## PS 16:0_20:3

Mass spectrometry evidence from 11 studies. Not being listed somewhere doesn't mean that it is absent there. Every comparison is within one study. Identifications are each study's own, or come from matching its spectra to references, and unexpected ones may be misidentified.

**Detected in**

  liver (Mus musculus); 2 studies
  1771 cells (Canis lupus familiaris); 1 study
  17CM98 cells (Canis lupus familiaris); 1 study
  Abram cells (Canis lupus familiaris); 1 study
  Angus cells (Canis lupus familiaris); 1 study
  Bliley cells (Canis lupus familiaris); 1 study
  C2 cells (Canis lupus familiaris); 1 study
  CML10C2 cells (Canis lupus familiaris); 1 study
  CML6M cells (Canis lupus familiaris); 1 study
  CMT12 cells (Canis lupus familiaris); 1 study
  CMT27 cells (Canis lupus familiaris); 1 study
  CTAC cells (Canis lupus familiaris); 1 study
  Cindy-HSA cells (Canis lupus familiaris); 1 study
  D17 cells (Canis lupus familiaris); 1 study
  DH82 cells (Canis lupus familiaris); 1 study
  Den-HSA cells (Canis lupus familiaris); 1 study
  Gracie cells (Canis lupus familiaris); 1 study
  HMPOS cells (Canis lupus familiaris); 1 study
  Jones cells (Canis lupus familiaris); 1 study
  Kinsey cells (Canis lupus familiaris); 1 study
  McKinley cells (Canis lupus familiaris); 1 study
  Moresco cells (Canis lupus familiaris); 1 study
  Nike cells (Canis lupus familiaris); 1 study
  OS24 cells (Canis lupus familiaris); 1 study
  OSA8 cells (Canis lupus familiaris); 1 study
  PARKS cells (Canis lupus familiaris); 1 study
  SB cells (Canis lupus familiaris); 1 study
  STSA-1 cells (Canis lupus familiaris); 1 study
  Tyler1 cells (Canis lupus familiaris); 1 study
  Tyler2 cells (Canis lupus familiaris); 1 study
  Yamane cells (Canis lupus familiaris); 1 study
  tongue (Homo sapiens); 1 study
  U2OS cells (Homo sapiens); 1 study
  Hep3B cells (Homo sapiens); 1 study
  RCC4 cells (Homo sapiens); 1 study
  testis (Mus musculus); 1 study
  bone marrow-derived macrophages (Mus musculus); 1 study
  brain (Mus musculus); 1 study
  white adipose tissue (Myotis lucifugus); 1 study

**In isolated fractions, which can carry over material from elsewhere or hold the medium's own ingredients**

  skeletal muscle, mitochondria (Mus musculus); 1 study

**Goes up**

  bone marrow-derived macrophages from mice; LPS plus IFNγ vs untreated: 3.2-fold (n=4)
  testis of 8-10 week old male C57BL/6J mice; Fads2 knockout vs wild type: 6.3-fold (n=3)

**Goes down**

  human Hep3B cells expressing wild-type PNPLA3; oleic acid (24 h) vs basal medium, in wild-type PNPLA3 cells: 3.6-fold (n=12)
  human Hep3B cells expressing PNPLA3(I148M); oleic acid (24 h) vs basal medium, in PNPLA3(I148M) cells: 3.7-fold (n=12)